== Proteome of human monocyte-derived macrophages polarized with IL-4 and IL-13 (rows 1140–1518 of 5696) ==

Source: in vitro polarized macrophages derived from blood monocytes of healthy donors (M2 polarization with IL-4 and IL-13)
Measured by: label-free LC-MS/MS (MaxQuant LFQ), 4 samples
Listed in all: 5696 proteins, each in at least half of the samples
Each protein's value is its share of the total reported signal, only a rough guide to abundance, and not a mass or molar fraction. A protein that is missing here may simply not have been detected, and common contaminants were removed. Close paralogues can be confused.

rank	symbol	accession	abundance (%)
1140	ANKRD44	Q8N8A2	0.013
1141	CREG1	O75629	0.013
1142	NDUFAB1	O14561	0.013
1143	PITPNB	P48739	0.013
1144	AP1M1	Q9BXS5	0.013
1145	SRPRA	P08240	0.013
1146	GK/GK3	P32189	0.013
1147	PSMD4	P55036	0.013
1148	TNFAIP8	O95379	0.013
1149	PCYOX1	Q9UHG3	0.013
1150	DHRS4	Q9BTZ2	0.013
1151	ABCF1	Q8NE71	0.013
1152	ARRB2	P32121	0.013
1153	PTPN1	P18031	0.013
1154	TMED2	Q15363	0.013
1155	LAMTOR5	O43504	0.013
1156	ADSL	P30566	0.013
1157	RPS24	P62847	0.013
1158	PSMB6	P28072	0.013
1159	TIGAR	Q9NQ88	0.013
1160	NIT2	Q9NQR4	0.013
1161	ARAP1	Q96P48	0.013
1162	TRIM4	Q9C037	0.013
1163	APBB1IP	Q7Z5R6	0.013
1164	TMED9	Q9BVK6	0.013
1165	TAP2	Q03519	0.013
1166	TM9SF3	Q9HD45	0.013
1167	PSMB7	Q99436	0.013
1168	TRA2B	P62995	0.013
1169	TAF15	Q92804	0.013
1170	MESD	Q14696	0.013
1171	SRRT	Q9BXP5	0.013
1172	RAP1A	P62834	0.013
1173	STT3B	Q8TCJ2	0.013
1174	NT5C2	P49902	0.013
1175	UQCRQ	O14949	0.013
1176	ANP32B	Q92688	0.013
1177	NRP1	O14786	0.013
1178	LRRC47	Q8N1G4	0.013
1179	GMIP	Q9P107	0.013
1180	DYNC1I2	Q13409	0.013
1181	ATP1B3	P54709	0.013
1182	SNAP23	O00161	0.013
1183	UQCRB	P14927	0.013
1184	TRAP1	Q12931	0.013
1185	COX6B1	P14854	0.013
1186	PARP4	Q9UKK3	0.013
1187	LYPLA1	O75608	0.013
1188	NPLOC4	Q8TAT6	0.013
1189	SNX8	Q9Y5X2	0.013
1190	EHBP1L1	Q8N3D4	0.013
1191	PRMT1	Q99873	0.013
1192	FGR	P09769	0.012
1193	CRYZ	Q08257	0.012
1194	OSBPL1A	Q9BXW6	0.012
1195	UBE2L3/UBE2L5	P68036	0.012
1196	STK24	Q9Y6E0	0.012
1197	SURF4	O15260	0.012
1198	SRSF6	Q13247	0.012
1199	RCC2	Q9P258	0.012
1200	MOB1A	Q9H8S9	0.012
1201	SCCPDH	Q8NBX0	0.012
1202	AMPD3	Q01432	0.012
1203	CNPY3	Q9BT09	0.012
1204	PAFAH1B2	P68402	0.012
1205	SRP72	O76094	0.012
1206	ATP2B1	P20020	0.012
1207	NOP56	O00567	0.012
1208	CHCHD3	Q9NX63	0.012
1209	CCDC22	O60826	0.012
1210	CPT1A	P50416	0.012
1211	AP3M1	Q9Y2T2	0.012
1212	TOR1AIP1	Q5JTV8	0.012
1213	ARSB	P15848	0.012
1214	APOL2	J3KQL8	0.012
1215	QPRT	Q15274	0.012
1216	WDFY1	Q8IWB7	0.012
1217	EIF1/EIF1B	P41567	0.012
1218	TMX1	Q9H3N1	0.012
1219	SUGT1	Q9Y2Z0	0.012
1220	PLXNB2	O15031	0.012
1221	AP2S1	P53680	0.012
1222	U2AF2	P26368	0.012
1223	TSN	Q15631	0.012
1224	MTAP	Q13126	0.012
1225	IVD	P26440	0.012
1226	ATP5F1D	P30049	0.012
1227	CLIP1	P30622	0.012
1228	OPA1	O60313	0.012
1229	SEC13	P55735	0.012
1230	RAB31	Q13636	0.012
1231	GNG5	P63218	0.012
1232	RRAGC	Q9HB90	0.012
1233	EPS15	P42566	0.012
1234	LMAN1	P49257	0.012
1235	SEC24C	P53992	0.012
1236	UBE2D2/UBE2D3	P62837	0.012
1237	ME1	P48163	0.012
1238	TMEM43	Q9BTV4	0.012
1239	ACAD9	Q9H845	0.012
1240	SUMF2	Q8NBJ7	0.012
1241	PRKCB	P05771	0.012
1242	TAP1	Q03518	0.012
1243	RPS27L	Q71UM5	0.012
1244	ITGA5	P08648	0.012
1245	DDX46	Q7L014	0.012
1246	SLC16A3	O15427	0.012
1247	EMC1	Q8N766	0.012
1248	STK4	Q13043	0.012
1249	SKAP2	O75563	0.012
1250	EPB41L2	O43491	0.012
1251	PSMB10	P40306	0.012
1252	PREX1	Q8TCU6	0.012
1253	AIMP2	Q13155	0.012
1254	CHD4	Q14839	0.012
1255	RANBP2	P49792	0.012
1256	TPM2	P07951	0.012
1257	STIM1	Q13586	0.012
1258	DDX19A	Q9NUU7	0.012
1259	TMED7/TICAM2	Q9Y3B3	0.012
1260	CKAP5	Q14008	0.011
1261	DPP9	Q86TI2	0.011
1262	INPP5D	Q92835	0.011
1263	TBC1D9B	Q66K14	0.011
1264	CDV3	Q9UKY7	0.011
1265	UQCRFS1/UQCRFS1P1	P47985	0.011
1266	SEC23IP	Q9Y6Y8	0.011
1267	GALE	Q14376	0.011
1268	CPOX	P36551	0.011
1269	CD84	Q9UIB8	0.011
1270	B4DLN1	B4DLN1	0.011
1271	ELOC	Q15369	0.011
1272	TPMT	P51580	0.011
1273	RP2	O75695	0.011
1274	MYO18A	Q92614	0.011
1275	STXBP3	O00186	0.011
1276	GNAS	P63092	0.011
1277	GFM1	Q96RP9	0.011
1278	ELMO2	Q96JJ3	0.011
1279	HAGH	Q16775	0.011
1280	WASF2	Q9Y6W5	0.011
1281	SNRPD3	P62318	0.011
1282	AMDHD2	Q9Y303	0.011
1283	ABHD10	Q9NUJ1	0.011
1284	QKI	Q96PU8	0.011
1285	SMC1A	Q14683	0.011
1286	DENND4C	Q5VZ89	0.011
1287	RRAGA/RRAGB	Q7L523	0.011
1288	CARS1	P49589	0.011
1289	USP15	Q9Y4E8	0.011
1290	FLOT1	O75955	0.011
1291	SRP14	P37108	0.011
1292	GAK	O14976	0.011
1293	ERLIN2	O94905	0.011
1294	NIPSNAP3A	Q9UFN0	0.011
1295	PDCD6	O75340	0.011
1296	ATG3	Q9NT62	0.011
1297	KYAT3	Q6YP21	0.011
1298	EIF3G	O75821	0.011
1299	PTPRJ	Q12913	0.011
1300	MLEC	Q14165	0.011
1301	LSS	P48449	0.011
1302	NDRG1	Q92597	0.011
1303	P2RX4	Q99571	0.011
1304	WDR81	Q562E7	0.011
1305	TM9SF2	Q99805	0.011
1306	NQO2	P16083	0.011
1307	WDR91	A4D1P6	0.011
1308	CCAR2	Q8N163	0.011
1309	RANBP1	P43487	0.011
1310	COPS4	Q9BT78	0.011
1311	VPS11	B7Z879	0.011
1312	ATP6AP1	Q15904	0.011
1313	HSD17B11	Q8NBQ5	0.011
1314	SKP1	P63208	0.011
1315	CNPY2	Q9Y2B0	0.011
1316	SUCLA2	Q9P2R7	0.011
1317	FTH1	P02794	0.011
1318	FBL	P22087	0.011
1319	ATP5MF	P56134	0.011
1320	AHSA1	O95433	0.011
1321	VPS18	Q9P253	0.01
1322	OPTN	Q96CV9	0.01
1323	RCN1	Q15293	0.01
1324	ARF6	P62330	0.01
1325	DTX3L	Q8TDB6	0.01
1326	HMGCL	P35914	0.01
1327	CHORDC1	Q9UHD1	0.01
1328	ECI1	P42126	0.01
1329	UBA2	Q9UBT2	0.01
1330	FNBP1	Q96RU3	0.01
1331	PSMD8	P48556	0.01
1332	PSTPIP2	Q9H939	0.01
1333	UCHL3	P15374	0.01
1334	SLC27A3	Q5K4L6	0.01
1335	TRIM21	P19474	0.01
1336	SF1	Q15637	0.01
1337	ARHGAP4	P98171	0.01
1338	NDUFB10	O96000	0.01
1339	INF2	Q27J81	0.01
1340	ACADS	P16219	0.01
1341	NUP93	Q8N1F7	0.01
1342	TMED5	Q9Y3A6	0.01
1343	MBNL1	Q9NR56	0.01
1344	PTGS1	P23219	0.01
1345	TMT1A	Q9H8H3	0.01
1346	PML	P29590	0.01
1347	PRDX2	P32119	0.01
1348	SAFB	Q15424	0.01
1349	NUDT21	O43809	0.01
1350	COMMD9	Q9P000	0.01
1351	SDHB	P21912	0.01
1352	SCFD1	Q8WVM8	0.01
1353	UTRN	P46939	0.01
1354	ADGRE5	P48960	0.01
1355	EIF3H	O15372	0.01
1356	SMARCC2	Q8TAQ2	0.01
1357	PRKAR2A	P13861	0.01
1358	WDR7	Q9Y4E6	0.01
1359	GLMP	Q8WWB7	0.01
1360	NMI	Q13287	0.01
1361	PLOD1	Q02809	0.01
1362	PSMD9	O00233	0.01
1363	PHPT1	Q9NRX4	0.01
1364	TBC1D2	Q9BYX2	0.0099
1365	CRYL1	Q9Y2S2	0.0099
1366	SERPINH1	P50454	0.0099
1367	CCDC93	Q567U6	0.0099
1368	QDPR	P09417	0.0099
1369	NDUFS2	O75306	0.0099
1370	FIS1	Q9Y3D6	0.0098
1371	PBDC1	Q9BVG4	0.0098
1372	PCBD1	P61457	0.0098
1373	IFI35	P80217	0.0098
1374	ATP5ME	P56385	0.0098
1375	STX12	Q86Y82	0.0097
1376	FECH	P22830	0.0097
1377	FUS	P35637	0.0097
1378	C1QB	P02746	0.0097
1379	ARHGAP17	Q68EM7	0.0097
1380	DNAJA2	O60884	0.0097
1381	XRN2	Q9H0D6	0.0097
1382	GOLGB1	Q14789	0.0097
1383	HARS1	P12081	0.0097
1384	ARMT1	Q9H993	0.0097
1385	EIF2A	Q9BY44	0.0097
1386	ZMPSTE24	O75844	0.0096
1387	NOP58	Q9Y2X3	0.0096
1388	VPS33A	Q96AX1	0.0096
1389	ACBD3	Q9H3P7	0.0096
1390	PHGDH	O43175	0.0096
1391	PAPSS1	O43252	0.0096
1392	RALA	P11233	0.0096
1393	GCA	P28676	0.0096
1394	UBE2I	P63279	0.0096
1395	ROCK1	Q13464	0.0095
1396	IL3RA	P26951	0.0095
1397	RO60	P10155	0.0095
1398	DLAT	P10515	0.0095
1399	TRIM47	Q96LD4	0.0095
1400	EWSR1	Q01844	0.0095
1401	LCP2	Q13094	0.0095
1402	SRPRB	Q9Y5M8	0.0095
1403	CLTB	P09497	0.0095
1404	TOLLIP	Q9H0E2	0.0095
1405	LAMTOR3	Q9UHA4	0.0095
1406	SRC	P12931	0.0095
1407	IL16	Q14005	0.0094
1408	SCIN	Q9Y6U3	0.0094
1409	PUF60	Q9UHX1	0.0094
1410	PTPN11	Q06124	0.0094
1411	RAP1GDS1	P52306	0.0094
1412	UFC1	Q9Y3C8	0.0094
1413	GOT1	P17174	0.0094
1414	STAT2	P52630	0.0094
1415	EIF2AK2	P19525	0.0094
1416	SSR1	P43307	0.0094
1417	RPL36	Q9Y3U8	0.0094
1418	EIF6	P56537	0.0093
1419	STX4	Q12846	0.0093
1420	CD63	P08962	0.0093
1421	CSNK2A1/CSNK2A3	P68400	0.0093
1422	PLXNC1	O60486	0.0093
1423	NECAP2	Q9NVZ3	0.0093
1424	PARP14	Q460N5	0.0093
1425	SCARB1	Q8WTV0	0.0093
1426	TIMM44	O43615	0.0093
1427	BAG6	P46379	0.0093
1428	CD47	Q08722	0.0092
1429	NSUN2	Q08J23	0.0092
1430	TAOK3	Q9H2K8	0.0092
1431	DHCR24	Q15392	0.0092
1432	SH3GL1	Q99961	0.0092
1433	SAMM50	Q9Y512	0.0092
1434	BOLA2	Q9H3K6	0.0092
1435	ABHD14B	Q96IU4	0.0092
1436	RPL34	P49207	0.0092
1437	NDUFB5	O43674	0.0092
1438	DPY30	Q9C005	0.0091
1439	PARP9	Q8IXQ6	0.0091
1440	PIK3R1	P27986	0.0091
1441	MGAT1	P26572	0.0091
1442	SEMA4A	Q9H3S1	0.0091
1443	BPNT1	O95861	0.009
1444	PDCD10	Q9BUL8	0.009
1445	PSMB5	P28074	0.009
1446	SLC25A13	Q9UJS0	0.009
1447	LIMA1	Q9UHB6	0.009
1448	HLA-C	P10321	0.009
1449	NUBP2	Q9Y5Y2	0.009
1450	PPP2R2A	P63151	0.009
1451	CTNND1	O60716	0.009
1452	RHEB	Q15382	0.009
1453	EIF3J	O75822	0.009
1454	SP100	P23497	0.009
1455	AIP	O00170	0.009
1456	RPS6KA3	P51812	0.0089
1457	MYO1C	O00159	0.0089
1458	AKR7A2	O43488	0.0089
1459	HNRNPH3	P31942	0.0089
1460	CAD	P27708	0.0089
1461	APIP	Q96GX9	0.0089
1462	LPCAT2	Q7L5N7	0.0089
1463	CD48	P09326	0.0089
1464	CD99	P14209	0.0088
1465	ACP1	P24666	0.0088
1466	UBA7	P41226	0.0088
1467	COPS2	P61201	0.0088
1468	ARHGEF7	Q14155	0.0088
1469	OAS2	P29728	0.0088
1470	HNRNPH2	P55795	0.0088
1471	WDR36	Q8NI36	0.0088
1472	IDE	P14735	0.0088
1473	CDK5RAP3	Q96JB5	0.0088
1474	SUMO3	P55854	0.0088
1475	GGH	Q92820	0.0088
1476	ARFGEF1	Q9Y6D6	0.0087
1477	SH3GLB1	Q9Y371	0.0087
1478	PGRMC1	O00264	0.0087
1479	MAPKAPK3	Q16644	0.0087
1480	LACTB2	Q53H82	0.0087
1481	PMPCA	Q10713	0.0087
1482	PXN	P49023	0.0087
1483	GORASP2	Q9H8Y8	0.0087
1484	CLCN7	P51798	0.0087
1485	SH3PXD2B	A1X283	0.0087
1486	FUCA2	Q9BTY2	0.0087
1487	PTPN12	Q05209	0.0086
1488	MTHFD2	P13995	0.0086
1489	DYNLL1	P63167	0.0086
1490	BRK1	Q8WUW1	0.0086
1491	RTRAF	Q9Y224	0.0086
1492	IL1RN	P18510	0.0086
1493	RAD23A	P54725	0.0086
1494	SNRPF	P62306	0.0086
1495	PTPN23	Q9H3S7	0.0086
1496	PI4KA	P42356	0.0086
1497	PSMD5	Q16401	0.0086
1498	RPL38	P63173	0.0085
1499	DEK	P35659	0.0085
1500	NDUFV1	P49821	0.0085
1501	SPCS3	P61009	0.0085
1502	SLIRP	Q9GZT3	0.0085
1503	RSL1D1	O76021	0.0085
1504	COX6C	P09669	0.0085
1505	DOCK11	Q5JSL3	0.0084
1506	WASHC2A	Q641Q2	0.0084
1507	FUBP3	Q96I24	0.0084
1508	BIN2	Q9UBW5	0.0084
1509	OXSR1	O95747	0.0084
1510	SLK	Q9H2G2	0.0084
1511	TOMM70	O94826	0.0084
1512	GMPPB	Q9Y5P6	0.0084
1513	ADAM10	O14672	0.0084
1514	LILRB5	A0A0G2JMX5	0.0084
1515	TBCB	Q99426	0.0084
1516	COMMD2	Q86X83	0.0083
1517	NRP2	O60462	0.0083
1518	DOCK4	Q8N1I0	0.0083